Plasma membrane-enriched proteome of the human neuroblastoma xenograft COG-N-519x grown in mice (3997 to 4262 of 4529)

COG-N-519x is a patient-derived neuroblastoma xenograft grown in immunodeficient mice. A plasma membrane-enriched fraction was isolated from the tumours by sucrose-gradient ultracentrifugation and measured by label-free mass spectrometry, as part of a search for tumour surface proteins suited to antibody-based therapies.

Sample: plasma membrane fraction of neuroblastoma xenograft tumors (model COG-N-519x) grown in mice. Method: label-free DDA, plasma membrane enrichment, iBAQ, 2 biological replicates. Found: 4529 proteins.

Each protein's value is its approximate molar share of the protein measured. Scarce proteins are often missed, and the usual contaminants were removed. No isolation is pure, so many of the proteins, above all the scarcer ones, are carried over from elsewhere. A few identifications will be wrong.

FLRT3 (Leucine-rich repeat transmembrane protein FLRT3): 2.3 ppm, found in 1 of 2, known location: cell membrane and presynaptic cell membrane; USP24 (Ubiquitin carboxyl-terminal hydrolase 24): 2.3 ppm; SYNRG (Synergin gamma): 2.3 ppm, known location: cytoplasm and Golgi; HAUS6 (HAUS augmin-like complex subunit 6): 2.3 ppm, known location: cytoplasm and cytoskeleton; NUP153 (Nuclear pore complex protein Nup153): 2.3 ppm, known location: nucleus and nuclear pore complex; ADAMTS19 (A disintegrin and metalloproteinase with thrombospondin motifs 19): 2.3 ppm, found in 1 of 2, known location: secreted and extracellular space; NOSIP (Nitric oxide synthase-interacting protein): 2.3 ppm, found in 1 of 2, known location: cytoplasm and nucleus; PKN2 (Serine/threonine-protein kinase N2): 2.3 ppm, known location: cytoplasm and nucleus; IGFBP3 (Insulin-like growth factor-binding protein 3): 2.3 ppm, found in 1 of 2, known location: secreted and nucleus; DLGAP1 (Disks large-associated protein 1): 2.3 ppm, found in 1 of 2, known location: cell membrane and postsynaptic density; SBF1 (Myotubularin-related protein 5): 2.3 ppm, known location: cytoplasm and perinuclear region; CACNA2D3 (Voltage-dependent calcium channel subunit alpha-2/delta-3): 2.2 ppm, found in 1 of 2, known location: membrane; CALD1 (Caldesmon): 2.2 ppm, found in 1 of 2, known location: cytoplasm and cytoskeleton; SLC12A9 (Solute carrier family 12 member 9): 2.2 ppm, known location: cell membrane and lysosome; COCH (Cochlin): 2.2 ppm, found in 1 of 2, known location: secreted and extracellular space; MRPS34 (Small ribosomal subunit protein mS34): 2.2 ppm, found in 1 of 2, known location: mitochondrion; SEC14L1 (SEC14-like protein 1): 2.2 ppm, known location: cytoplasm and Golgi; POLR1A (DNA-directed RNA polymerase I subunit RPA1): 2.2 ppm, known location: nucleus and nucleolus; NOP9 (Nucleolar protein 9): 2.2 ppm, found in 1 of 2; MAP2K4 (Dual specificity mitogen-activated protein kinase kinase 4): 2.2 ppm, found in 1 of 2, known location: cytoplasm and nucleus; TSC1 (Hamartin): 2.2 ppm, found in 1 of 2, known location: lysosome and cytoplasm; ENDOG (Endonuclease G, mitochondrial): 2.2 ppm, found in 1 of 2, known location: mitochondrion; NHLRC2 (NHL repeat-containing protein 2): 2.2 ppm, found in 1 of 2, known location: cytoplasm and cytosol.
PTGR3 (Prostaglandin reductase 3): 2.2 ppm, found in 1 of 2, known location: peroxisome; RNF130 (E3 ubiquitin-protein ligase RNF130): 2.2 ppm, found in 1 of 2, known location: membrane and cytoplasm; CLIP3 (CAP-Gly domain-containing linker protein 3): 2.2 ppm, known location: cell membrane and cytoplasm; CABLES2 (CDK5 and ABL1 enzyme substrate 2): 2.2 ppm, found in 1 of 2; PLK1 (Serine/threonine-protein kinase PLK1): 2.2 ppm, known location: nucleus and chromosome; SIK3 (Serine/threonine-protein kinase SIK3): 2.2 ppm, known location: cytoplasm; HIF1AN (Hypoxia-inducible factor 1-alpha inhibitor): 2.2 ppm, found in 1 of 2, known location: nucleus and cytoplasm; THOP1 (Thimet oligopeptidase): 2.2 ppm, found in 1 of 2, known location: cytoplasm; TCF4 (Transcription factor 4): 2.2 ppm, known location: nucleus; DHX16 (Pre-mRNA-splicing factor ATP-dependent RNA helicase DHX16): 2.2 ppm, known location: nucleus and nucleoplasm; GYS1 (Glycogen [starch] synthase, muscle): 2.2 ppm, found in 1 of 2; TRIM13 (E3 ubiquitin-protein ligase TRIM13): 2.2 ppm, found in 1 of 2, known location: endoplasmic reticulum; POLD1 (DNA polymerase delta catalytic subunit): 2.2 ppm, known location: nucleus; GAK (Cyclin-G-associated kinase): 2.1 ppm, known location: cytoplasm and perinuclear region; RADIL (Ras-associating and dilute domain-containing protein): 2.1 ppm; CLCN4 (H(+)/Cl(-) exchange transporter 4): 2.1 ppm, found in 1 of 2, known location: early endosome membrane and late endosome membrane; SPPL2B (Signal peptide peptidase-like 2B): 2.1 ppm, found in 1 of 2, known location: cell membrane and Golgi; DENND10 (DENN domain-containing protein 10): 2.1 ppm, found in 1 of 2, known location: late endosome; P3H4 (Endoplasmic reticulum protein SC65): 2.1 ppm, found in 1 of 2, known location: endoplasmic reticulum; STXBP2 (Syntaxin-binding protein 2): 2.1 ppm, found in 1 of 2; RAF1 (RAF proto-oncogene serine/threonine-protein kinase): 2.1 ppm, found in 1 of 2, known location: cytoplasm and cell membrane; HGSNAT (Heparan-alpha-glucosaminide N-acetyltransferase): 2.1 ppm, found in 1 of 2, known location: lysosome; MCUR1 (Mitochondrial calcium uniporter regulator 1): 2.1 ppm, known location: mitochondrion.
NCAPD3 (Condensin-2 complex subunit D3): 2.1 ppm, known location: nucleus; WDR11 (WD repeat-containing protein 11): 2.1 ppm, known location: cytoplasm and cytoskeleton; DDX52 (Probable ATP-dependent RNA helicase DDX52): 2.1 ppm, found in 1 of 2, known location: nucleus and nucleolus; RGPD3/RGPD4 (RanBP2-like and GRIP domain-containing protein 3): 2.1 ppm; NOL6 (Nucleolar protein 6): 2.1 ppm, known location: nucleus and nucleolus; SNX19 (Sorting nexin-19): 2.1 ppm, found in 1 of 2, known location: early endosome membrane and cytoplasmic vesicle membrane; LPCAT2 (Lysophosphatidylcholine acyltransferase 2): 2.1 ppm, found in 1 of 2, known location: endoplasmic reticulum and Golgi; UBE3A (Ubiquitin-protein ligase E3A): 2.1 ppm, found in 1 of 2, known location: cytoplasm and nucleus; NCAPH2 (Condensin-2 complex subunit H2): 2.1 ppm, known location: nucleus and chromosome; ERMAP (Erythroid membrane-associated protein): 2.1 ppm, found in 1 of 2, known location: cell membrane and cytoplasm; CWC22 (Pre-mRNA-splicing factor CWC22 homolog): 2.1 ppm, found in 1 of 2, known location: nucleus; TMEM87B (Transmembrane protein 87B): 2.1 ppm, found in 1 of 2, known location: Golgi; PRXL2B (Prostamide/prostaglandin F synthase): 2.1 ppm, found in 1 of 2, known location: cytoplasm and cytosol; VPS16 (Vacuolar protein sorting-associated protein 16 homolog): 2.1 ppm, found in 1 of 2, known location: late endosome membrane and lysosome; CLCN2 (Chloride channel protein 2): 2.1 ppm, found in 1 of 2, known location: cell membrane and basolateral cell membrane; TCOF1 (Treacle protein): 2.1 ppm, known location: nucleus and nucleolus; OTULIN (Ubiquitin thioesterase otulin): 2 ppm, found in 1 of 2, known location: cytoplasm; TXNDC9 (Thioredoxin domain-containing protein 9): 2 ppm, found in 1 of 2, known location: cytoplasm and nucleus; TRAF7 (E3 ubiquitin-protein ligase TRAF7): 2 ppm, known location: cytoplasmic vesicle and cytoplasm; AKAP8L (A-kinase anchor protein 8-like): 2 ppm, found in 1 of 2, known location: nucleus and pml body; JPH4 (Junctophilin-4): 2 ppm, found in 1 of 2, known location: cell membrane and endoplasmic reticulum; TRIM14 (Tripartite motif-containing protein 14): 2 ppm, found in 1 of 2, known location: mitochondrion and cytoplasmic vesicle; CCDC88A (Girdin): 2 ppm, known location: cell membrane and cytoplasm.
MLH1 (DNA mismatch repair protein Mlh1): 2 ppm, known location: nucleus and chromosome; CERT1 (Ceramide transfer protein): 2 ppm, found in 1 of 2, known location: cytoplasm and Golgi; MFSD8 (Major facilitator superfamily domain-containing protein 8): 2 ppm, found in 1 of 2, known location: endosome membrane and lysosome; PSD3 (PH and SEC7 domain-containing protein 3): 2 ppm, found in 1 of 2, known location: cell membrane and cell projection; TRAPPC6B (Trafficking protein particle complex subunit 6B): 2 ppm, found in 1 of 2, known location: Golgi and endoplasmic reticulum; TMEM132C (Transmembrane protein 132C): 2 ppm, known location: membrane; MCF2L (Guanine nucleotide exchange factor DBS): 2 ppm, known location: cytoplasm and cell membrane; TCEAL4 (Transcription elongation factor A protein-like 4): 2 ppm, found in 1 of 2, known location: nucleus; RIF1 (Telomere-associated protein RIF1): 2 ppm, known location: nucleus and chromosome; PCNX3 (Pecanex-like protein 3): 2 ppm, known location: membrane; SLC35E2B/SLC35E2A (Solute carrier family 35 member E2B): 2 ppm, found in 1 of 2, known location: membrane; CHPF2 (Chondroitin sulfate glucuronyltransferase): 2 ppm, known location: Golgi; MAD1L1 (Mitotic spindle assembly checkpoint protein MAD1): 2 ppm, known location: nucleus and chromosome; ANKRD27 (Ankyrin repeat domain-containing protein 27): 2 ppm, found in 1 of 2, known location: early endosome and late endosome; ASAP2 (Arf-GAP with SH3 domain, ANK repeat and PH domain-containing protein 2): 2 ppm, found in 1 of 2, known location: cytoplasm and Golgi; HELZ (Probable helicase with zinc finger domain): 2 ppm, known location: nucleus; ZKSCAN1 (Zinc finger protein with KRAB and SCAN domains 1): 2 ppm, found in 1 of 2, known location: nucleus; HAUS3 (HAUS augmin-like complex subunit 3): 2 ppm, found in 1 of 2, known location: cytoplasm and cytoskeleton; TAC3 (Tachykinin-3): 2 ppm, found in 1 of 2, known location: secreted; APLP1 (Amyloid beta precursor like protein 1): 2 ppm, known location: cell membrane and cytoplasm; TRAPPC9 (Trafficking protein particle complex subunit 9): 2 ppm, found in 1 of 2, known location: Golgi and endoplasmic reticulum; FAT1 (Protocadherin Fat 1): 2 ppm, found in 1 of 2, known location: cell membrane and nucleus; SIN3A (Paired amphipathic helix protein Sin3a): 2 ppm, known location: nucleus and nucleolus.
LTA4H (Leukotriene A-4 hydrolase): 2 ppm, found in 1 of 2, known location: cytoplasm; CEBPZ (CCAAT/enhancer-binding protein zeta): 2 ppm, found in 1 of 2, known location: nucleus; NAA25 (N-alpha-acetyltransferase 25, NatB auxiliary subunit): 1.9 ppm, found in 1 of 2, known location: cytoplasm; TWNK (Twinkle mtDNA helicase): 1.9 ppm, known location: mitochondrion; AIDA (Axin interactor, dorsalization-associated protein): 1.9 ppm, found in 1 of 2; YTHDF1 (YTH domain-containing family protein 1): 1.9 ppm, found in 1 of 2, known location: cytoplasm and p-body; DLG3 (Disks large homolog 3): 1.9 ppm, found in 1 of 2; RO60 (RNA-binding protein RO60): 1.9 ppm, found in 1 of 2, known location: cytoplasm; TAF15 (TATA-binding protein-associated factor 2N): 1.9 ppm, found in 1 of 2, known location: nucleus and cytoplasm; CHST7 (Carbohydrate sulfotransferase 7): 1.9 ppm, found in 1 of 2, known location: Golgi; SLTM (SAFB-like transcription modulator): 1.9 ppm, known location: nucleus; SRRM2 (Serine/arginine repetitive matrix protein 2): 1.9 ppm, known location: nucleus; TRIO (Triple functional domain protein): 1.9 ppm, found in 1 of 2, known location: cytoplasm and cell projection; CEMIP2 (Cell surface hyaluronidase CEMIP2): 1.9 ppm, found in 1 of 2, known location: cell membrane; DAB2 (Disabled homolog 2): 1.9 ppm, found in 1 of 2, known location: cytoplasm and cytoplasmic vesicle; FAM120B (Constitutive coactivator of peroxisome proliferator-activated receptor gamma): 1.9 ppm, known location: nucleus; RELCH (RAB11-binding protein RELCH): 1.9 ppm, found in 1 of 2, known location: recycling endosome and Golgi; INTS7 (Integrator complex subunit 7): 1.9 ppm, known location: nucleus and chromosome; C17orf75 (Protein Njmu-R1): 1.9 ppm, found in 1 of 2, known location: Golgi and cytoplasmic vesicle; AGAP1 (Arf-GAP with GTPase, ANK repeat and PH domain-containing protein 1): 1.9 ppm, found in 1 of 2, known location: cytoplasm; GLB1 (Beta-galactosidase): 1.9 ppm, found in 1 of 2, known location: lysosome and cytoplasm; PTPN13 (Tyrosine-protein phosphatase non-receptor type 13): 1.9 ppm, known location: cytoplasm and cytoskeleton; COLEC11 (Collectin-11): 1.9 ppm, found in 1 of 2, known location: secreted.
BCR (Breakpoint cluster region protein): 1.9 ppm, known location: postsynaptic density and cell projection; COL1A1 (Collagen alpha-1(I) chain): 1.9 ppm, known location: secreted and extracellular space; RIPOR1 (Rho family-interacting cell polarization regulator 1): 1.9 ppm, known location: cytoplasm and Golgi; USP33 (Ubiquitin carboxyl-terminal hydrolase 33): 1.9 ppm, found in 1 of 2, known location: cytoplasm and perinuclear region; EPN2 (Epsin-2): 1.9 ppm, found in 1 of 2, known location: cytoplasm and cytoplasmic vesicle; MMUT (Methylmalonyl-CoA mutase, mitochondrial): 1.9 ppm, known location: mitochondrion and cytoplasm; MAP4K5 (Mitogen-activated protein kinase kinase kinase kinase 5): 1.9 ppm, known location: cytoplasm; TKFC (Triokinase/FMN cyclase): 1.9 ppm; BIN2 (Bridging integrator 2): 1.9 ppm, found in 1 of 2, known location: cytoplasm and cell projection; COMMD5 (COMM domain-containing protein 5): 1.9 ppm, found in 1 of 2, known location: cytoplasm and nucleus; MYBBP1A (Myb-binding protein 1A): 1.9 ppm, known location: cytoplasm and nucleus; ABCB8 (Mitochondrial potassium channel ATP-binding subunit): 1.9 ppm, found in 1 of 2, known location: mitochondrion; UTP6 (U3 small nucleolar RNA-associated protein 6 homolog): 1.8 ppm, known location: nucleus and nucleolus; ULK3 (Serine/threonine-protein kinase ULK3): 1.8 ppm, found in 1 of 2, known location: cytoplasm; RFT1 (Man(5)GlcNAc(2)-PP-dolichol translocation protein RFT1): 1.8 ppm, found in 1 of 2, known location: endoplasmic reticulum; TERT (Telomerase reverse transcriptase): 1.8 ppm, found in 1 of 2, known location: nucleus and nucleolus; PPP1R18 (Phostensin): 1.8 ppm, found in 1 of 2, known location: cytoplasm and cytoskeleton; PPP1R9B (Neurabin-2): 1.8 ppm, known location: cytoplasm and cytoskeleton; SNX7 (Sorting nexin-7): 1.8 ppm, found in 1 of 2, known location: early endosome membrane; KIF3A (Kinesin-like protein KIF3A): 1.8 ppm, found in 1 of 2, known location: cytoplasm and cytoskeleton; TMEM161A (Transmembrane protein 161A): 1.8 ppm, found in 1 of 2, known location: membrane; DUS3L (tRNA-dihydrouridine(47) synthase [NAD(P)(+)]-like): 1.8 ppm, found in 1 of 2; PI4K2B (Phosphatidylinositol 4-kinase type 2-beta): 1.8 ppm, known location: cytoplasm and cytosol.
MAP3K20 (Mitogen-activated protein kinase kinase kinase 20): 1.8 ppm, known location: cytoplasm and nucleus; RIMOC1 (RAB7A-interacting MON1-CCZ1 complex subunit 1): 1.8 ppm, found in 1 of 2, known location: cytoplasm and cytosol; AMOTL1 (Angiomotin-like protein 1): 1.8 ppm, found in 1 of 2, known location: cell junction and tight junction; DVL2 (Segment polarity protein dishevelled homolog DVL-2): 1.8 ppm, known location: cell membrane and cytoplasm; BACE1 (Beta-secretase 1): 1.8 ppm, found in 1 of 2, known location: cell membrane and Golgi; TMEM184B (Transmembrane protein 184B): 1.8 ppm, found in 1 of 2, known location: membrane; SORBS2 (Sorbin and SH3 domain-containing protein 2): 1.8 ppm, found in 1 of 2, known location: cytoplasm and perinuclear region; P3H3 (Prolyl 3-hydroxylase 3): 1.8 ppm, found in 1 of 2, known location: endoplasmic reticulum; SUPT7L (STAGA complex 65 subunit gamma): 1.8 ppm, found in 1 of 2, known location: nucleus; WASHC4 (WASH complex subunit 4): 1.8 ppm, known location: early endosome; SOS1 (Son of sevenless homolog 1): 1.8 ppm; ENTPD4 (Ectonucleoside triphosphate diphosphohydrolase 4): 1.8 ppm, found in 1 of 2, known location: cytoplasmic vesicle and autophagosome membrane; BAZ1A (Bromodomain adjacent to zinc finger domain protein 1A): 1.8 ppm, known location: nucleus; ABCD1 (ATP-binding cassette sub-family D member 1): 1.8 ppm, known location: peroxisome and mitochondrion; TMOD2 (Tropomodulin-2): 1.8 ppm, found in 1 of 2, known location: cytoplasm and cytoskeleton; MAP2K7 (Dual specificity mitogen-activated protein kinase kinase 7): 1.8 ppm, found in 1 of 2, known location: nucleus and cytoplasm; ELP3 (Elongator complex protein 3): 1.8 ppm, found in 1 of 2, known location: cytoplasm and nucleus; POLDIP2 (Polymerase delta-interacting protein 2): 1.8 ppm, found in 1 of 2, known location: mitochondrion and nucleus; RGS3 (Regulator of G-protein signaling 3): 1.8 ppm, found in 1 of 2, known location: cytoplasm and nucleus; DENND11 (DENN domain-containing protein 11): 1.8 ppm, found in 1 of 2; IRF2BPL (Probable E3 ubiquitin-protein ligase IRF2BPL): 1.8 ppm, known location: nucleus; TMEM169 (Transmembrane protein 169): 1.7 ppm, found in 1 of 2, known location: membrane; GTF2E1 (General transcription factor IIE subunit 1): 1.7 ppm, found in 1 of 2, known location: nucleus.
BRF1 (Transcription factor IIIB 90 kDa subunit): 1.7 ppm, found in 1 of 2, known location: nucleus; UPF2 (Regulator of nonsense transcripts 2): 1.7 ppm, known location: cytoplasm and perinuclear region; TMEM131 (Transmembrane protein 131): 1.7 ppm, known location: membrane; CLASP2 (CLIP-associating protein 2): 1.7 ppm, known location: cytoplasm and cytoskeleton; AKAP13 (A-kinase anchor protein 13): 1.7 ppm, known location: cytoplasm and cytosol; MIB1 (E3 ubiquitin-protein ligase MIB1): 1.7 ppm, found in 1 of 2, known location: cytoplasm and cytoskeleton; TLE4/TLE1 (Transducin-like enhancer protein 4): 1.7 ppm, found in 1 of 2, known location: nucleus; ANXA7 (Annexin A7): 1.7 ppm, found in 1 of 2; GUSB (Beta-glucuronidase): 1.7 ppm, found in 1 of 2, known location: lysosome; MAP3K3 (Mitogen-activated protein kinase kinase kinase 3): 1.7 ppm; NEK3 (Serine/threonine-protein kinase Nek3): 1.7 ppm, found in 1 of 2, known location: cytoplasm and cell projection; MAP6 (Microtubule-associated protein 6): 1.7 ppm, known location: cytoplasm and cytoskeleton; L2HGDH (L-2-hydroxyglutarate dehydrogenase, mitochondrial): 1.7 ppm, found in 1 of 2, known location: mitochondrion; GRIK2 (Glutamate receptor ionotropic, kainate 2): 1.7 ppm, found in 1 of 2, known location: cell membrane and postsynaptic cell membrane; CALCOCO1 (Calcium-binding and coiled-coil domain-containing protein 1): 1.7 ppm, known location: cytoplasm and nucleus; ATRX (Transcriptional regulator ATRX): 1.7 ppm, known location: nucleus and chromosome; F2 (Prothrombin): 1.7 ppm, found in 1 of 2, known location: secreted and extracellular space; TRMT6 (tRNA (adenine(58)-N(1))-methyltransferase non-catalytic subunit TRM6): 1.6 ppm, found in 1 of 2, known location: nucleus; XRN1 (5'-3' exoribonuclease 1): 1.6 ppm, known location: cytoplasm; LDLR (Low-density lipoprotein receptor): 1.6 ppm, found in 1 of 2, known location: cell membrane and membrane; MAB21L2 (Protein mab-21-like 2): 1.6 ppm, found in 1 of 2, known location: nucleus and cytoplasm; ZMYM2 (Zinc finger MYM-type protein 2): 1.6 ppm, known location: nucleus; BAZ1B (Tyrosine-protein kinase BAZ1B): 1.6 ppm, known location: nucleus.
TTC13 (Tetratricopeptide repeat protein 13): 1.6 ppm, found in 1 of 2; MIOS (GATOR2 complex protein MIOS): 1.6 ppm, found in 1 of 2, known location: lysosome; SIPA1L2 (Signal-induced proliferation-associated 1-like protein 2): 1.6 ppm, found in 1 of 2; AEBP1 (Adipocyte enhancer-binding protein 1): 1.6 ppm, found in 1 of 2, known location: secreted and cytoplasm; CCDC93 (Coiled-coil domain-containing protein 93): 1.6 ppm, found in 1 of 2, known location: early endosome; PIGQ (Phosphatidylinositol N-acetylglucosaminyltransferase subunit Q): 1.6 ppm, found in 1 of 2, known location: membrane; ZFR (Zinc finger RNA-binding protein): 1.6 ppm, known location: nucleus and cytoplasm; ASMTL (Probable bifunctional dTTP/UTP pyrophosphatase/methyltransferase protein): 1.6 ppm; TOX4 (TOX high mobility group box family member 4): 1.6 ppm, found in 1 of 2, known location: nucleus and chromosome; MORF4L1 (Mortality factor 4-like protein 1): 1.6 ppm, found in 1 of 2, known location: nucleus; ARID2 (AT-rich interactive domain-containing protein 2): 1.6 ppm, found in 1 of 2, known location: nucleus; SEZ6L (Seizure 6-like protein): 1.6 ppm, found in 1 of 2, known location: endoplasmic reticulum; TGFB1 (Transforming growth factor beta-1 proprotein): 1.6 ppm, found in 1 of 2, known location: secreted and extracellular space; TFIP11 (Tuftelin-interacting protein 11): 1.6 ppm, found in 1 of 2, known location: cytoplasm and nucleus; ORC4 (Origin recognition complex subunit 4): 1.6 ppm, found in 1 of 2, known location: nucleus; CDKN1B (Cyclin-dependent kinase inhibitor 1B): 1.6 ppm, found in 1 of 2, known location: nucleus and cytoplasm; CAVIN2 (Caveolae-associated protein 2): 1.5 ppm, found in 1 of 2, known location: cytoplasm and cytosol; JAG2 (Protein jagged-2): 1.5 ppm, known location: membrane; MYH6 (Myosin-6): 1.5 ppm, known location: cytoplasm and myofibril; ENPP1 (Ectonucleotide pyrophosphatase/phosphodiesterase family member 1): 1.5 ppm, known location: cell membrane and basolateral cell membrane; MTR (Methionine synthase): 1.5 ppm, known location: cytoplasm; DYRK1A/DYRK1B (Dual specificity tyrosine-phosphorylation-regulated kinase 1A): 1.5 ppm, found in 1 of 2, known location: nucleus; PEX6 (Peroxisomal ATPase PEX6): 1.5 ppm, found in 1 of 2, known location: cytoplasm and cytosol.
LRCH3 (DISP complex protein LRCH3): 1.5 ppm, found in 1 of 2, known location: cytoplasm; CDC42BPA (Serine/threonine-protein kinase MRCK alpha): 1.5 ppm, known location: cytoplasm and cell projection; WDR81 (WD repeat-containing protein 81): 1.5 ppm, found in 1 of 2, known location: early endosome membrane and late endosome membrane; PPFIA3 (Liprin-alpha-3): 1.5 ppm, known location: cytoplasm and cytoplasmic vesicle; UPF3B (Regulator of nonsense transcripts 3B): 1.5 ppm, found in 1 of 2, known location: nucleus and cytoplasm; MPP3 (MAGUK p55 subfamily member 3): 1.5 ppm, found in 1 of 2, known location: cell membrane and apical cell membrane; DBR1 (Lariat debranching enzyme): 1.5 ppm, found in 1 of 2, known location: nucleus; PDCD11 (Protein RRP5 homolog): 1.5 ppm, known location: nucleus and nucleolus; BUB1B (Mitotic checkpoint serine/threonine-protein kinase BUB1 beta): 1.5 ppm, known location: cytoplasm and nucleus; CDC27 (Cell division cycle protein 27 homolog): 1.5 ppm, found in 1 of 2, known location: nucleus and cytoplasm; TBC1D20 (TBC1 domain family member 20): 1.5 ppm, found in 1 of 2, known location: membrane; RALGAPA1 (Ral GTPase-activating protein subunit alpha-1): 1.5 ppm, known location: cytoplasm and nucleus; CRNKL1 (Crooked neck-like protein 1): 1.5 ppm, known location: nucleus; PRPF3 (U4/U6 small nuclear ribonucleoprotein Prp3): 1.5 ppm, found in 1 of 2, known location: nucleus; MIGA1 (Mitoguardin 1): 1.5 ppm, found in 1 of 2, known location: mitochondrion; BIRC6 (Dual E2 ubiquitin-conjugating enzyme/E3 ubiquitin-protein ligase BIRC6): 1.5 ppm, known location: Golgi and endosome; MTHFD2 (Bifunctional methylenetetrahydrofolate dehydrogenase/cyclohydrolase, mitochondrial): 1.4 ppm, found in 1 of 2, known location: mitochondrion; DDX56 (Probable ATP-dependent RNA helicase DDX56): 1.4 ppm, found in 1 of 2, known location: nucleus and nucleolus; LPCAT4 (Lysophospholipid acyltransferase LPCAT4): 1.4 ppm, found in 1 of 2, known location: endoplasmic reticulum; RBM34 (RNA-binding protein 34): 1.4 ppm, known location: nucleus and nucleolus; VCAM1 (Vascular cell adhesion protein 1): 1.4 ppm, found in 1 of 2, known location: cell membrane and secreted; CNKSR2 (Connector enhancer of kinase suppressor of ras 2): 1.4 ppm, known location: cytoplasm and membrane; SLC9A9 (Sodium/hydrogen exchanger 9): 1.4 ppm, found in 1 of 2, known location: late endosome membrane and early endosome membrane.
UAP1L1 (UDP-N-acetylhexosamine pyrophosphorylase-like protein 1): 1.4 ppm, found in 1 of 2; SWAP70 (Switch-associated protein 70): 1.4 ppm, found in 1 of 2, known location: cytoplasm and cell membrane; GJA1 (Gap junction alpha-1 protein): 1.4 ppm, found in 1 of 2, known location: cell membrane and cell junction; STAT5B/STAT5A (Signal transducer and activator of transcription 5B): 1.4 ppm, found in 1 of 2, known location: cytoplasm and nucleus; PPP1R10 (Serine/threonine-protein phosphatase 1 regulatory subunit 10): 1.4 ppm, found in 1 of 2, known location: nucleus and chromosome; FASTKD2 (FAST kinase domain-containing protein 2, mitochondrial): 1.4 ppm, found in 1 of 2, known location: mitochondrion; EIF2AK3 (Eukaryotic translation initiation factor 2-alpha kinase 3): 1.4 ppm, known location: endoplasmic reticulum; GRM1 (Metabotropic glutamate receptor 1): 1.4 ppm, found in 1 of 2, known location: cell membrane and postsynaptic cell membrane; CUL7 (Cullin-7): 1.4 ppm, found in 1 of 2, known location: cytoplasm and cytoskeleton; RLIG1 (RNA ligase 1): 1.4 ppm, found in 1 of 2; BICD2 (Protein bicaudal D homolog 2): 1.4 ppm, known location: Golgi and cytoplasm; UNC13D (Protein unc-13 homolog D): 1.4 ppm, known location: cytoplasm and membrane; ARMH3 (Armadillo-like helical domain-containing protein 3): 1.4 ppm, found in 1 of 2, known location: Golgi and cytoplasm; ADGRL3 (Adhesion G protein-coupled receptor L3): 1.4 ppm, known location: cell membrane and postsynaptic cell membrane; USP20 (Ubiquitin carboxyl-terminal hydrolase 20): 1.4 ppm, found in 1 of 2, known location: cytoplasm and endoplasmic reticulum; NUB1 (NEDD8 ultimate buster 1): 1.4 ppm, known location: nucleus; TP53BP1 (TP53-binding protein 1): 1.4 ppm, known location: nucleus and chromosome; SLCO4A1 (Solute carrier organic anion transporter family member 4A1): 1.3 ppm, found in 1 of 2, known location: cell membrane; MRE11 (Double-strand break repair protein MRE11): 1.3 ppm, found in 1 of 2, known location: nucleus and chromosome; ALS2 (Alsin): 1.3 ppm, found in 1 of 2; TAOK3 (Serine/threonine-protein kinase TAO3): 1.3 ppm, known location: cytoplasm and cell membrane; CPXM1 (Probable carboxypeptidase X1): 1.3 ppm, found in 1 of 2, known location: secreted; FUT8 (Alpha-(1,6)-fucosyltransferase): 1.3 ppm, found in 1 of 2, known location: Golgi.
ABCA2 (ATP-binding cassette sub-family A member 2): 1.3 ppm, known location: endosome membrane and lysosome; UBE4B (Ubiquitin conjugation factor E4 B): 1.3 ppm, found in 1 of 2, known location: cytoplasm and nucleus; ANO8 (Anoctamin-8): 1.3 ppm, known location: cell membrane; INF2 (Inverted formin-2): 1.3 ppm, known location: cytoplasm and perinuclear region; ATP10D (Phospholipid-transporting ATPase VD): 1.3 ppm, found in 1 of 2, known location: cell membrane and endoplasmic reticulum; MYLK (Myosin light chain kinase, smooth muscle): 1.3 ppm, known location: cytoplasm and cell projection; ARHGEF1 (Rho guanine nucleotide exchange factor 1): 1.3 ppm, found in 1 of 2, known location: cytoplasm and membrane; OMA1 (Metalloendopeptidase OMA1, mitochondrial): 1.3 ppm, found in 1 of 2, known location: mitochondrion; ATP2B2 (Plasma membrane calcium-transporting ATPase 2): 1.3 ppm, found in 1 of 2, known location: cell membrane and synapse; BECN1 (Beclin-1): 1.3 ppm, found in 1 of 2, known location: cytoplasm and Golgi; ERAP1 (Endoplasmic reticulum aminopeptidase 1): 1.3 ppm, found in 1 of 2, known location: endoplasmic reticulum; PEG10 (Retrotransposon-derived protein PEG10): 1.3 ppm, found in 1 of 2, known location: extracellular vesicle membrane and cytoplasm; TXLNG (Gamma-taxilin): 1.3 ppm, found in 1 of 2, known location: nucleus and cytoplasm.